== Candida albicans Mtr10p (MTR10) ==

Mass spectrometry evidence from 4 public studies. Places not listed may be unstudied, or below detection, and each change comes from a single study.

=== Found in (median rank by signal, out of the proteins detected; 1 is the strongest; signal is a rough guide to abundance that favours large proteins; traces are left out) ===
cultured cells  rank 900 of 3600 (3 studies, 590 to 1200)
bone marrow-derived macrophages (Mus musculus with Candida albicans)  rank 3700 of 9300 (1 study)

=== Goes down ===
Spider medium vs YNB minimal medium [Candida albicans SC5314 cells]: 2× (n=4)